**Fam45a (family with sequence similarity 45, member A), Rattus norvegicus**

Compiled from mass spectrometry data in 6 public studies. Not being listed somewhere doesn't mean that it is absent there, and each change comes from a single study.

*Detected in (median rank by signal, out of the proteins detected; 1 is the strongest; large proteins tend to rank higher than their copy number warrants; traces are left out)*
- neurointermediate lobe of pituitary	no. 2600 of 7800 (1 study)
- heart	no. 3000 of 6700 (1 study)
- oligodendrocyte precursor cells	no. 2200 of 3400 (1 study)
- left ventricle	no. 2900 of 5400 (1 study)
- left atrium	no. 3000 of 5600 (1 study)
- right atrium	no. 3100 of 5700 (1 study)
- cardiomyocytes	no. 3300 of 5500 (1 study)
- right ventricle	no. 3200 of 5300 (1 study)

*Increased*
- 7-day myotubes vs undifferentiated myoblasts — membrane-enriched fraction of rat L6 myoblast cell line differentiated into myotubes — 1.4× (n=3)